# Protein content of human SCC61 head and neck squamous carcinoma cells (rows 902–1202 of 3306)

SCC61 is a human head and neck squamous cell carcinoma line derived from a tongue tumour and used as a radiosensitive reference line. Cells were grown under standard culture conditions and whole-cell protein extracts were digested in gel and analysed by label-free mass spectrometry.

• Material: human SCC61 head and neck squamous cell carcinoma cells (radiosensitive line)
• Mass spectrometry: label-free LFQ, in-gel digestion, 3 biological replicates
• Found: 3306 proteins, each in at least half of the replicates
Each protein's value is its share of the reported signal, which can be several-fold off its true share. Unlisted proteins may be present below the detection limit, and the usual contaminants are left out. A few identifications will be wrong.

| rank | gene | accession | description | abundance (ppm) | found in |
| --- | --- | --- | --- | --- | --- |
| 902 | SGTA | O43765 | Small glutamine-rich tetratricopeptide repeat-containing protein alpha | 130 | 3/3 |
| 903 | GLS | O94925 | Glutaminase kidney isoform, mitochondrial | 130 | 3/3 |
| 904 | PTPA | Q15257 | Serine/threonine-protein phosphatase 2A activator | 130 | 3/3 |
| 905 | IVL | P07476 | Involucrin | 130 | 3/3 |
| 906 | PSMD14 | O00487 | 26S proteasome non-ATPase regulatory subunit 14 | 130 | 3/3 |
| 907 | TPM2 | Q5TCU3 | Tropomyosin beta chain | 130 | 3/3 |
| 908 | ZMYM4 | H7C1I7 | Zinc finger MYM-type protein 4 | 130 | 3/3 |
| 909 | NAP1L4 | Q99733 | Nucleosome assembly protein 1-like 4 | 130 | 3/3 |
| 910 | CDC5L | Q99459 | Cell division cycle 5-like protein | 130 | 3/3 |
| 911 | NOMO1 | A0A0G2JN29 | Nodal modulator 1 | 130 | 3/3 |
| 912 | GTF2I | P78347 | General transcription factor II-I | 130 | 3/3 |
| 913 | SPINT2 | O43291 | Kunitz-type protease inhibitor 2 | 130 | 3/3 |
| 914 | PTPN1 | P18031 | Tyrosine-protein phosphatase non-receptor type 1 | 120 | 3/3 |
| 915 | DLG1 | A0A0C4DFT3 | Disks large homolog 1 | 120 | 3/3 |
| 916 | TMCO1 | Q9UM00 | Calcium load-activated calcium channel | 120 | 3/3 |
| 917 | SRRM2 | Q9UQ35 | Serine/arginine repetitive matrix protein 2 | 120 | 3/3 |
| 918 | POLDIP2 | Q9Y2S7 | Polymerase delta-interacting protein 2 | 120 | 3/3 |
| 919 | HMGB3 | E7ES08 | High mobility group protein B3 | 120 | 3/3 |
| 920 | FDPS | P14324 | Farnesyl pyrophosphate synthase | 120 | 3/3 |
| 921 | GNAI3 | P08754 | Guanine nucleotide-binding protein G(i) subunit alpha-3 | 120 | 3/3 |
| 922 | FARSA | K7ER00 | Phenylalanine--tRNA ligase alpha subunit | 120 | 3/3 |
| 923 | USO1 | O60763 | General vesicular transport factor p115 | 120 | 3/3 |
| 924 | SNRPN | J3QLE5 | Small nuclear ribonucleoprotein-associated proteins B and B | 120 | 3/3 |
| 925 | CD9 | G8JLH6 | CD9 antigen | 120 | 3/3 |
| 926 | IGFBP3 | A6XND1 | Insulin-like growth factor-binding protein 3 | 120 | 3/3 |
| 927 | SEC23B | Q15437 | Protein transport protein Sec23B | 120 | 3/3 |
| 928 | UBAP2L | Q14157 | Ubiquitin-associated protein 2-like | 120 | 3/3 |
| 929 | UGDH | O60701 | UDP-glucose 6-dehydrogenase | 120 | 3/3 |
| 930 | GPD2 | P43304 | Glycerol-3-phosphate dehydrogenase, mitochondrial | 120 | 3/3 |
| 931 | PRPF6 | O94906 | Pre-mRNA-processing factor 6 | 120 | 3/3 |
| 932 | TCEA1 | P23193 | Transcription elongation factor A protein 1 | 120 | 3/3 |
| 933 | UGP2 | A0A087WYS1 | UTP--glucose-1-phosphate uridylyltransferase | 120 | 3/3 |
| 934 | TES | Q9UGI8 | Testin | 120 | 3/3 |
| 935 | ARFGAP1 | Q8N6T3 | ADP-ribosylation factor GTPase-activating protein 1 | 120 | 3/3 |
| 936 | TXLNA | P40222 | Alpha-taxilin | 120 | 3/3 |
| 937 | PFDN2 | Q9UHV9 | Prefoldin subunit 2 | 120 | 3/3 |
| 938 | MVK | F5H8H2 | Mevalonate kinase | 120 | 3/3 |
| 939 | SNRPE | P62304 | Small nuclear ribonucleoprotein E | 120 | 3/3 |
| 940 | CSNK2A2 | P19784 | Casein kinase II subunit alpha' | 120 | 3/3 |
| 941 | SF3B3 | Q15393 | Splicing factor 3B subunit 3 | 120 | 3/3 |
| 942 | VTA1 | A0A087WY55 | Vacuolar protein sorting-associated protein VTA1 homolog | 120 | 3/3 |
| 943 | EPB41L2 | E9PHY5 | Band 4.1-like protein 2 | 120 | 3/3 |
| 944 | BCCIP | Q9P287 | BRCA2 and CDKN1A-interacting protein | 120 | 3/3 |
| 945 | OSBPL3 | Q9H4L5 | Oxysterol-binding protein-related protein 3 | 120 | 3/3 |
| 946 | SNRPB2 | P08579 | U2 small nuclear ribonucleoprotein B'' | 120 | 3/3 |
| 947 | FABP5 | Q01469 | Fatty acid-binding protein 5 | 120 | 3/3 |
| 948 | CPSF6 | F8WJN3 | Cleavage and polyadenylation specificity factor subunit 6 | 120 | 3/3 |
| 949 | BASP1 | P80723 | Brain acid soluble protein 1 | 110 | 3/3 |
| 950 | NMT1 | P30419 | Glycylpeptide N-tetradecanoyltransferase 1 | 110 | 3/3 |
| 951 | SRP14 | P37108 | Signal recognition particle 14 kDa protein | 110 | 3/3 |
| 952 | FAU | E9PR30 | 40S ribosomal protein S30 | 110 | 2/3 |
| 953 | YTHDF3 | Q7Z739 | YTH domain-containing family protein 3 | 110 | 3/3 |
| 954 | TRIM16 | O95361 | Tripartite motif-containing protein 16 | 110 | 3/3 |
| 955 | CHP1 | Q99653 | Calcineurin B homologous protein 1 | 110 | 3/3 |
| 956 | CSNK2B | Q5SRQ6 | Casein kinase II subunit beta | 110 | 3/3 |
| 957 | INF2 | Q27J81 | Inverted formin-2 | 110 | 3/3 |
| 958 | RRAS2 | A0A0C4DGH2 | Ras-related protein R-Ras2 | 110 | 3/3 |
| 959 | CAB39 | A0A087X0K1 | Calcium-binding protein 39 | 110 | 3/3 |
| 960 | ELOC | Q15369 | Elongin-C | 110 | 3/3 |
| 961 | DDX6 | P26196 | Probable ATP-dependent RNA helicase DDX6 | 110 | 3/3 |
| 962 | ALCAM | Q13740 | CD166 antigen | 110 | 3/3 |
| 963 | PPL | K7EKI8 | Periplakin | 110 | 3/3 |
| 964 | RPRD1B | Q9NQG5 | Regulation of nuclear pre-mRNA domain-containing protein 1B | 110 | 3/3 |
| 965 | ARPC5L | Q9BPX5 | Actin-related protein 2/3 complex subunit 5-like protein | 110 | 3/3 |
| 966 | ATG3 | Q9NT62 | Ubiquitin-like-conjugating enzyme ATG3 | 110 | 3/3 |
| 967 | RALB | P11234 | Ras-related protein Ral-B | 110 | 3/3 |
| 968 | SMC3 | Q9UQE7 | Structural maintenance of chromosomes protein 3 | 110 | 3/3 |
| 969 | RDH11 | Q8TC12 | Retinol dehydrogenase 11 | 110 | 3/3 |
| 970 | THOP1 | P52888 | Thimet oligopeptidase | 110 | 3/3 |
| 971 | MYG1 | Q9HB07 | MYG1 exonuclease | 110 | 3/3 |
| 972 | TBL2 | E9PF19 | Transducin beta-like protein 2 | 110 | 3/3 |
| 973 | VPS29 | F8VXU5 | Vacuolar protein sorting-associated protein 29 | 110 | 3/3 |
| 974 | SLIRP | Q9GZT3 | SRA stem-loop-interacting RNA-binding protein, mitochondrial | 110 | 3/3 |
| 975 | KPNA4 | O00629 | Importin subunit alpha-3 | 110 | 3/3 |
| 976 | HEBP1 | Q9NRV9 | Heme-binding protein 1 | 110 | 3/3 |
| 977 | TMOD3 | Q9NYL9 | Tropomodulin-3 | 110 | 3/3 |
| 978 | AKR1A1 | P14550 | Aldo-keto reductase family 1 member A1 | 110 | 3/3 |
| 979 | PRMT1 | E9PKG1 | Protein arginine N-methyltransferase 1 | 110 | 3/3 |
| 980 | NXN | Q6DKJ4 | Nucleoredoxin | 110 | 3/3 |
| 981 | EPHX1 | P07099 | Epoxide hydrolase 1 | 110 | 3/3 |
| 982 | TCOF1 | Q13428 | Treacle protein | 110 | 3/3 |
| 983 | PTMA | B8ZZQ6 | Prothymosin alpha | 110 | 3/3 |
| 984 | TNFAIP2 | Q03169 | Tumor necrosis factor alpha-induced protein 2 | 110 | 3/3 |
| 985 | FLII | Q13045 | Protein flightless-1 homolog | 110 | 3/3 |
| 986 | RBBP7 | Q16576 | Histone-binding protein RBBP7 | 110 | 3/3 |
| 987 | SUCLA2 | Q9P2R7 | Succinate--CoA ligase [ADP-forming] subunit beta, mitochondrial | 110 | 3/3 |
| 988 | PRPF19 | Q9UMS4 | Pre-mRNA-processing factor 19 | 110 | 3/3 |
| 989 | TMEM43 | Q9BTV4 | Transmembrane protein 43 | 110 | 3/3 |
| 990 | NUDT5 | A6NFX8 | ADP-sugar pyrophosphatase | 110 | 3/3 |
| 991 | LMNB2 | J9JID7 | Lamin-B2 | 110 | 3/3 |
| 992 | DPYSL2 | Q16555 | Dihydropyrimidinase-related protein 2 | 110 | 3/3 |
| 993 | DYNC1I2 | Q13409 | Cytoplasmic dynein 1 intermediate chain 2 | 110 | 3/3 |
| 994 | SRSF10 | Q5JRI1 | Serine/arginine-rich splicing factor 10 | 110 | 3/3 |
| 995 | RTF2 | Q9BY42 | Replication termination factor 2 | 110 | 3/3 |
| 996 | TXNDC17 | Q9BRA2 | Thioredoxin domain-containing protein 17 | 100 | 3/3 |
| 997 | USP10 | Q14694 | Ubiquitin carboxyl-terminal hydrolase 10 | 100 | 3/3 |
| 998 | UCHL3 | P15374 | Ubiquitin carboxyl-terminal hydrolase isozyme L3 | 100 | 3/3 |
| 999 | SNRPD2 | P62316 | Small nuclear ribonucleoprotein Sm D2 | 100 | 3/3 |
| 1000 | BICD2 | Q8TD16 | Protein bicaudal D homolog 2 | 100 | 3/3 |
| 1001 | H1-10 | Q92522 | Histone H1.10 | 100 | 3/3 |
| 1002 | ADA | P00813 | Adenosine deaminase | 100 | 3/3 |
| 1003 | PPP1CB | P62140 | Serine/threonine-protein phosphatase PP1-beta catalytic subunit | 100 | 3/3 |
| 1004 | LAP3 | P28838 | Cytosol aminopeptidase | 100 | 3/3 |
| 1005 | ITGA2 | P17301 | Integrin alpha-2 | 100 | 3/3 |
| 1006 | MGST1 | P10620 | Microsomal glutathione S-transferase 1 | 100 | 3/3 |
| 1007 | LONP1 | K7EJE8 | Lon protease homolog, mitochondrial | 100 | 3/3 |
| 1008 | CSNK1A1 | P48729 | Casein kinase I isoform alpha | 100 | 3/3 |
| 1009 | SMS | P52788 | Spermine synthase | 100 | 3/3 |
| 1010 | ANXA8 | P13928 | Annexin A8 | 100 | 3/3 |
| 1011 | RPA1 | P27694 | Replication protein A 70 kDa DNA-binding subunit | 100 | 3/3 |
| 1012 | PURB | Q96QR8 | Transcriptional regulator protein Pur-beta | 100 | 3/3 |
| 1013 | KPNA2 | P52292 | Importin subunit alpha-1 | 100 | 3/3 |
| 1014 | MOB1A | Q9H8S9 | MOB kinase activator 1A | 100 | 3/3 |
| 1015 | PYM1 | Q9BRP8 | Partner of Y14 and mago | 100 | 3/3 |
| 1016 | USP7 | Q93009 | Ubiquitin carboxyl-terminal hydrolase 7 | 100 | 3/3 |
| 1017 | DDB1 | Q16531 | DNA damage-binding protein 1 | 100 | 3/3 |
| 1018 | NDRG3 | Q9UGV2 | Protein NDRG3 | 100 | 3/3 |
| 1019 | IGBP1 | P78318 | Immunoglobulin-binding protein 1 | 100 | 3/3 |
| 1020 | TPR | P12270 | Nucleoprotein TPR | 100 | 3/3 |
| 1021 | VAMP8 | Q9BV40 | Vesicle-associated membrane protein 8 | 100 | 3/3 |
| 1022 | GLOD4 | F6TLX2 | Glyoxalase domain-containing protein 4 | 100 | 3/3 |
| 1023 | NUP205 | Q92621 | Nuclear pore complex protein Nup205 | 100 | 3/3 |
| 1024 | PFDN5 | H3BPF6 | Prefoldin subunit 5 | 100 | 3/3 |
| 1025 | GMPPA | Q96IJ6 | Mannose-1-phosphate guanylyltransferase regulatory subunit alpha | 100 | 3/3 |
| 1026 | EDC4 | Q6P2E9 | Enhancer of mRNA-decapping protein 4 | 100 | 3/3 |
| 1027 | COPS6 | E7EM64 | COP9 signalosome complex subunit 6 | 100 | 3/3 |
| 1028 | PTGR1 | Q14914 | Prostaglandin reductase 1 | 99 | 3/3 |
| 1029 | TMED4 | Q7Z7H5 | Transmembrane emp24 domain-containing protein 4 | 99 | 3/3 |
| 1030 | GBF1 | Q92538 | Golgi-specific brefeldin A-resistance guanine nucleotide exchange factor 1 | 99 | 3/3 |
| 1031 | DNAJC9 | Q8WXX5 | DnaJ homolog subfamily C member 9 | 98 | 3/3 |
| 1032 | MYO1C | O00159 | Unconventional myosin-Ic | 98 | 3/3 |
| 1033 | DDX21 | Q9NR30 | Nucleolar RNA helicase 2 | 98 | 3/3 |
| 1034 | UBXN1 | Q04323 | UBX domain-containing protein 1 | 98 | 3/3 |
| 1035 | MESD | Q14696 | LRP chaperone MESD | 97 | 3/3 |
| 1036 | TIMM50 | Q3ZCQ8 | Mitochondrial import inner membrane translocase subunit TIM50 | 97 | 3/3 |
| 1037 | RAB21 | Q9UL25 | Ras-related protein Rab-21 | 97 | 3/3 |
| 1038 | LYPLA1 | O75608 | Acyl-protein thioesterase 1 | 97 | 3/3 |
| 1039 | CYRIB | Q9NUQ9 | CYFIP-related Rac1 interactor B | 97 | 3/3 |
| 1040 | SNRPA | P09012 | U1 small nuclear ribonucleoprotein A | 96 | 3/3 |
| 1041 | MYO1E | Q12965 | Unconventional myosin-Ie | 96 | 3/3 |
| 1042 | PAIP1 | Q9H074 | Polyadenylate-binding protein-interacting protein 1 | 96 | 3/3 |
| 1043 | DNAJC7 | Q99615 | DnaJ homolog subfamily C member 7 | 96 | 3/3 |
| 1044 | PRPS1 | P60891 | Ribose-phosphate pyrophosphokinase 1 | 96 | 3/3 |
| 1045 | ARFIP1 | P53367 | Arfaptin-1 | 95 | 3/3 |
| 1046 | MAP7D1 | Q3KQU3 | MAP7 domain-containing protein 1 | 95 | 3/3 |
| 1047 | SERPINB1 | P30740 | Leukocyte elastase inhibitor | 95 | 3/3 |
| 1048 | AIP | O00170 | AH receptor-interacting protein | 95 | 3/3 |
| 1049 | TRIO | O75962 | Triple functional domain protein | 95 | 3/3 |
| 1050 | FAM50A | Q14320 | Protein FAM50A | 95 | 3/3 |
| 1051 | CASP8 | Q14790 | Caspase-8 | 95 | 3/3 |
| 1052 | P3H2 | Q8IVL5 | Prolyl 3-hydroxylase 2 | 95 | 3/3 |
| 1053 | MRPS7 | J3QLS3 | 28S ribosomal protein S7, mitochondrial | 94 | 3/3 |
| 1054 | PAFAH1B3 | Q15102 | Platelet-activating factor acetylhydrolase IB subunit alpha1 | 94 | 3/3 |
| 1055 | HADH | A0A0A0MSE2 | Hydroxyacyl-coenzyme A dehydrogenase, mitochondrial | 94 | 3/3 |
| 1056 | IDH3B | A0A087WZN1 | Isocitrate dehydrogenase | 94 | 3/3 |
| 1057 | SCP2 | P22307 | Sterol carrier protein 2 | 94 | 3/3 |
| 1058 | NUFIP2 | Q7Z417 | FMR1-interacting protein NUFIP2 | 94 | 3/3 |
| 1059 | SKP1 | P63208 | S-phase kinase-associated protein 1 | 94 | 3/3 |
| 1060 | ACIN1 | S4R3H4 | Apoptotic chromatin condensation inducer in the nucleus | 94 | 3/3 |
| 1061 | RPP38 | P78345 | Ribonuclease P protein subunit p38 | 94 | 3/3 |
| 1062 | CCDC124 | Q96CT7 | Coiled-coil domain-containing protein 124 | 93 | 3/3 |
| 1063 | SDC4 | P31431 | Syndecan-4 | 93 | 3/3 |
| 1064 | VPS26A | O75436 | Vacuolar protein sorting-associated protein 26A | 93 | 3/3 |
| 1065 | SDHA | P31040 | Succinate dehydrogenase [ubiquinone] flavoprotein subunit, mitochondrial | 93 | 3/3 |
| 1066 | NAPA | M0R0Y2 | Alpha-soluble NSF attachment protein | 93 | 3/3 |
| 1067 | RYR3 | A0A087X080 | Ryanodine receptor 3 | 93 | 3/3 |
| 1068 | LETM1 | O95202 | Mitochondrial proton/calcium exchanger protein | 92 | 3/3 |
| 1069 | OGDH | E9PCR7 | 2-oxoglutarate dehydrogenase, mitochondrial | 92 | 3/3 |
| 1070 | GIGYF2 | Q6Y7W6 | GRB10-interacting GYF protein 2 | 92 | 3/3 |
| 1071 | OGFR | Q9NZT2 | Opioid growth factor receptor | 92 | 3/3 |
| 1072 | PRRC2A | P48634 | Protein PRRC2A | 92 | 3/3 |
| 1073 | PUF60 | A0A0J9YYL3 | Poly(U)-binding-splicing factor PUF60 | 92 | 3/3 |
| 1074 | CPOX | P36551 | Oxygen-dependent coproporphyrinogen-III oxidase, mitochondrial | 92 | 3/3 |
| 1075 | KPNA6 | O60684 | Importin subunit alpha-7 | 92 | 3/3 |
| 1076 | CSRP2 | Q16527 | Cysteine and glycine-rich protein 2 | 91 | 3/3 |
| 1077 | OSBP | P22059 | Oxysterol-binding protein 1 | 91 | 3/3 |
| 1078 | METAP2 | P50579 | Methionine aminopeptidase 2 | 91 | 3/3 |
| 1079 | GRHPR | Q9UBQ7 | Glyoxylate reductase/hydroxypyruvate reductase | 91 | 3/3 |
| 1080 | AP1B1 | Q10567 | AP-1 complex subunit beta-1 | 91 | 3/3 |
| 1081 | ANLN | Q9NQW6 | Anillin | 91 | 3/3 |
| 1082 | LMAN1 | P49257 | Protein ERGIC-53 | 90 | 3/3 |
| 1083 | DCPS | Q96C86 | m7GpppX diphosphatase | 90 | 3/3 |
| 1084 | TWF2 | Q6IBS0 | Twinfilin-2 | 90 | 3/3 |
| 1085 | DNAJC8 | O75937 | DnaJ homolog subfamily C member 8 | 90 | 3/3 |
| 1086 | FUBP3 | Q96I24 | Far upstream element-binding protein 3 | 90 | 3/3 |
| 1087 | PCYT1A | C9JEJ2 | Choline-phosphate cytidylyltransferase A | 89 | 3/3 |
| 1088 | SARS | Q5T5C7 | Serine--tRNA ligase, cytoplasmic | 89 | 3/3 |
| 1089 | TIAL1 | Q01085 | Nucleolysin TIAR | 89 | 3/3 |
| 1090 | HMOX2 | A0A087WT44 | Heme oxygenase 2 | 89 | 3/3 |
| 1091 | CAVIN3 | Q969G5 | Caveolae-associated protein 3 | 88 | 3/3 |
| 1092 | PICALM | Q13492 | Phosphatidylinositol-binding clathrin assembly protein | 88 | 3/3 |
| 1093 | IARS2 | Q9NSE4 | Isoleucine--tRNA ligase, mitochondrial | 88 | 3/3 |
| 1094 | PMPCB | O75439 | Mitochondrial-processing peptidase subunit beta | 87 | 3/3 |
| 1095 | MSH2 | P43246 | DNA mismatch repair protein Msh2 | 87 | 3/3 |
| 1096 | COLGALT1 | Q8NBJ5 | Procollagen galactosyltransferase 1 | 87 | 3/3 |
| 1097 | CNOT1 | A5YKK6 | CCR4-NOT transcription complex subunit 1 | 87 | 3/3 |
| 1098 | PPA2 | Q9H2U2 | Inorganic pyrophosphatase 2, mitochondrial | 87 | 3/3 |
| 1099 | ATL3 | Q6DD88 | Atlastin-3 | 87 | 3/3 |
| 1100 | TNS3 | Q68CZ2 | Tensin-3 | 87 | 3/3 |
| 1101 | OSTF1 | Q92882 | Osteoclast-stimulating factor 1 | 87 | 3/3 |
| 1102 | PITRM1 | Q5JRX3 | Presequence protease, mitochondrial | 87 | 3/3 |
| 1103 | EMC7 | Q9NPA0 | Endoplasmic reticulum membrane protein complex subunit 7 | 86 | 3/3 |
| 1104 | TCEB2 | B8ZZU8 | Transcription elongation factor B polypeptide 2 | 86 | 3/3 |
| 1105 | TMED7 | A0A0A6YYA0 | Transmembrane emp24 domain-containing protein 7 | 86 | 3/3 |
| 1106 | PFAS | O15067 | Phosphoribosylformylglycinamidine synthase | 86 | 3/3 |
| 1107 | SORD | Q00796 | Sorbitol dehydrogenase | 86 | 3/3 |
| 1108 | PCMT1 | A0A0A0MRJ6 | Protein-L-isoaspartate O-methyltransferase | 86 | 3/3 |
| 1109 | APEH | C9JIF9 | Acylamino-acid-releasing enzyme | 85 | 3/3 |
| 1110 | SEC24C | P53992 | Protein transport protein Sec24C | 85 | 3/3 |
| 1111 | C9orf78 | Q9NZ63 | Splicing factor C9orf78 | 85 | 2/3 |
| 1112 | NPLOC4 | Q8TAT6 | Nuclear protein localization protein 4 homolog | 85 | 3/3 |
| 1113 | LMAN2 | Q12907 | Vesicular integral-membrane protein VIP36 | 84 | 3/3 |
| 1114 | INPP4B | O15327 | Inositol polyphosphate 4-phosphatase type II | 84 | 3/3 |
| 1115 | NUP214 | P35658 | Nuclear pore complex protein Nup214 | 84 | 3/3 |
| 1116 | PHF6 | A0A0D9SGE8 | PHD finger protein 6 | 84 | 3/3 |
| 1117 | PFKL | P17858 | ATP-dependent 6-phosphofructokinase, liver type | 84 | 3/3 |
| 1118 | TIMM44 | O43615 | Mitochondrial import inner membrane translocase subunit TIM44 | 84 | 3/3 |
| 1119 | ASPH | Q12797 | Aspartyl/asparaginyl beta-hydroxylase | 84 | 3/3 |
| 1120 | PSMF1 | Q5QPM7 | Proteasome inhibitor PI31 subunit | 84 | 3/3 |
| 1121 | BTG3 | Q14201 | Protein BTG3 | 84 | 3/3 |
| 1122 | API5 | Q9BZZ5 | Apoptosis inhibitor 5 | 83 | 3/3 |
| 1123 | CD2AP | Q9Y5K6 | CD2-associated protein | 83 | 3/3 |
| 1124 | FAF2 | Q96CS3 | FAS-associated factor 2 | 83 | 3/3 |
| 1125 | SEC31A | D6REX3 | Protein transport protein Sec31A | 83 | 3/3 |
| 1126 | RMDN1 | Q96DB5 | Regulator of microtubule dynamics protein 1 | 83 | 3/3 |
| 1127 | C17orf75 | J9JIC5 | Protein Njmu-R1 | 83 | 3/3 |
| 1128 | LIN7C | Q9NUP9 | Protein lin-7 homolog C | 83 | 3/3 |
| 1129 | NOLC1 | Q14978 | Nucleolar and coiled-body phosphoprotein 1 | 82 | 3/3 |
| 1130 | MRTO4 | Q9UKD2 | mRNA turnover protein 4 homolog | 82 | 3/3 |
| 1131 | ARFGAP2 | G5E9L0 | ADP-ribosylation factor GTPase-activating protein 2 | 82 | 3/3 |
| 1132 | TFAP4 | Q01664 | Transcription factor AP-4 | 82 | 2/3 |
| 1133 | PACSIN2 | Q9UNF0 | Protein kinase C and casein kinase substrate in neurons protein 2 | 82 | 3/3 |
| 1134 | YKT6 | O15498 | Synaptobrevin homolog YKT6 | 81 | 3/3 |
| 1135 | PAFAH1B1 | P43034 | Platelet-activating factor acetylhydrolase IB subunit beta | 81 | 3/3 |
| 1136 | MYBBP1A | Q9BQG0 | Myb-binding protein 1A | 81 | 3/3 |
| 1137 | ESD | P10768 | S-formylglutathione hydrolase | 81 | 3/3 |
| 1138 | LUZP1 | Q86V48 | Leucine zipper protein 1 | 80 | 3/3 |
| 1139 | HARS1 | P12081 | Histidine--tRNA ligase, cytoplasmic | 80 | 3/3 |
| 1140 | XRCC1 | P18887 | DNA repair protein XRCC1 | 80 | 3/3 |
| 1141 | WDR5 | P61964 | WD repeat-containing protein 5 | 79 | 3/3 |
| 1142 | MRI1 | Q9BV20 | Methylthioribose-1-phosphate isomerase | 79 | 3/3 |
| 1143 | COPS8 | E9PGT6 | COP9 signalosome complex subunit 8 | 79 | 3/3 |
| 1144 | SNRPG | P62308 | Small nuclear ribonucleoprotein G | 79 | 3/3 |
| 1145 | ARFIP2 | A0A087X1E4 | Arfaptin-2 | 79 | 3/3 |
| 1146 | BCAR1 | P56945 | Breast cancer anti-estrogen resistance protein 1 | 79 | 3/3 |
| 1147 | DNAJC5 | Q9H3Z4 | DnaJ homolog subfamily C member 5 | 79 | 3/3 |
| 1148 | TIPRL | O75663 | TIP41-like protein | 78 | 3/3 |
| 1149 | UNC45A | Q9H3U1 | Protein unc-45 homolog A | 78 | 3/3 |
| 1150 | EXOC4 | Q96A65 | Exocyst complex component 4 | 78 | 3/3 |
| 1151 | PRMT5 | O14744 | Protein arginine N-methyltransferase 5 | 78 | 3/3 |
| 1152 | WDR77 | Q9BQA1 | Methylosome protein WDR77 | 78 | 3/3 |
| 1153 | PDCL3 | Q9H2J4 | Phosducin-like protein 3 | 78 | 3/3 |
| 1154 | TBRG4 | Q969Z0 | FAST kinase domain-containing protein 4 | 78 | 3/3 |
| 1155 | PDCD6 | O75340 | Programmed cell death protein 6 | 78 | 3/3 |
| 1156 | CLPTM1 | O96005 | Putative lipid scramblase CLPTM1 | 78 | 3/3 |
| 1157 | GALNT2 | Q10471 | Polypeptide N-acetylgalactosaminyltransferase 2 | 78 | 3/3 |
| 1158 | COPS3 | Q9UNS2 | COP9 signalosome complex subunit 3 | 77 | 3/3 |
| 1159 | ITGAV | P06756 | Integrin alpha-V | 77 | 3/3 |
| 1160 | UMPS | P11172 | Uridine 5'-monophosphate synthase | 77 | 3/3 |
| 1161 | NCBP1 | Q09161 | Nuclear cap-binding protein subunit 1 | 77 | 3/3 |
| 1162 | CD99 | P14209 | CD99 antigen | 77 | 3/3 |
| 1163 | RAE1 | P78406 | mRNA export factor RAE1 | 77 | 3/3 |
| 1164 | UPP1 | Q16831 | Uridine phosphorylase 1 | 77 | 3/3 |
| 1165 | REEP5 | Q00765 | Receptor expression-enhancing protein 5 | 77 | 3/3 |
| 1166 | ATP5L | E9PN17 | ATP synthase subunit g, mitochondrial | 76 | 3/3 |
| 1167 | SNX2 | O60749 | Sorting nexin-2 | 76 | 3/3 |
| 1168 | SEC23IP | Q9Y6Y8 | SEC23-interacting protein | 76 | 3/3 |
| 1169 | COPS2 | P61201 | COP9 signalosome complex subunit 2 | 76 | 3/3 |
| 1170 | CUL4B | K4DI93 | Cullin-4B | 76 | 3/3 |
| 1171 | SUMO2 | P61956 | Small ubiquitin-related modifier 2 | 76 | 3/3 |
| 1172 | RBM25 | P49756 | RNA-binding protein 25 | 76 | 3/3 |
| 1173 | JPT1 | Q9UK76 | Jupiter microtubule associated homolog 1 | 76 | 3/3 |
| 1174 | DFFA | O00273 | DNA fragmentation factor subunit alpha | 76 | 3/3 |
| 1175 | RPS6KA1 | E9PGT3 | Ribosomal protein S6 kinase | 76 | 3/3 |
| 1176 | RAC2 | P15153 | Ras-related C3 botulinum toxin substrate 2 | 75 | 3/3 |
| 1177 | RBM14 | Q96PK6 | RNA-binding protein 14 | 75 | 3/3 |
| 1178 | GTF2F1 | P35269 | General transcription factor IIF subunit 1 | 75 | 3/3 |
| 1179 | RAB18 | Q9NP72 | Ras-related protein Rab-18 | 75 | 3/3 |
| 1180 | TSR1 | Q2NL82 | Pre-rRNA-processing protein TSR1 homolog | 75 | 3/3 |
| 1181 | hCG_1782202 | A0A024RBT2 | Diablo homolog, mitochondrial | 75 | 3/3 |
| 1182 | DECR1 | Q16698 | 2,4-dienoyl-CoA reductase [(3E)-enoyl-CoA-producing], mitochondrial | 74 | 3/3 |
| 1183 | UBE2S | Q16763 | Ubiquitin-conjugating enzyme E2 S | 74 | 3/3 |
| 1184 | SAFB | Q15424 | Scaffold attachment factor B1 | 74 | 3/3 |
| 1185 | GPS1 | C9JFE4 | COP9 signalosome complex subunit 1 | 74 | 3/3 |
| 1186 | ACCS | E9PRT9 | 1-aminocyclopropane-1-carboxylate synthase-like protein 1 | 74 | 3/3 |
| 1187 | POFUT1 | Q9H488 | GDP-fucose protein O-fucosyltransferase 1 | 74 | 3/3 |
| 1188 | CLINT1 | Q14677 | Clathrin interactor 1 | 74 | 3/3 |
| 1189 | ZFR | Q96KR1 | Zinc finger RNA-binding protein | 74 | 3/3 |
| 1190 | DDX42 | Q86XP3 | ATP-dependent RNA helicase DDX42 | 74 | 3/3 |
| 1191 | ALDH16A1 | Q8IZ83 | Aldehyde dehydrogenase family 16 member A1 | 74 | 3/3 |
| 1192 | PPP3CA | Q08209 | Protein phosphatase 3 catalytic subunit alpha | 74 | 3/3 |
| 1193 | MGME1 | Q9BQP7 | Mitochondrial genome maintenance exonuclease 1 | 74 | 3/3 |
| 1194 | SNX3 | O60493 | Sorting nexin-3 | 74 | 3/3 |
| 1195 | MYO6 | A0A0A0MRM8 | Unconventional myosin-VI | 73 | 3/3 |
| 1196 | CNP | P09543 | 2',3'-cyclic-nucleotide 3'-phosphodiesterase | 73 | 3/3 |
| 1197 | MRPL12 | B4DLN1 | 39S ribosomal protein L12, mitochondrial | 73 | 3/3 |
| 1198 | GLG1 | Q92896 | Golgi apparatus protein 1 | 73 | 3/3 |
| 1199 | SUCLG1 | P53597 | Succinate--CoA ligase [ADP/GDP-forming] subunit alpha, mitochondrial | 73 | 2/3 |
| 1200 | ACAA1 | P09110 | 3-ketoacyl-CoA thiolase, peroxisomal | 73 | 3/3 |
| 1201 | MCMBP | Q9BTE3 | Mini-chromosome maintenance complex-binding protein | 73 | 3/3 |
| 1202 | MBNL1 | C9JP00 | Muscleblind-like protein 1 | 73 | 3/3 |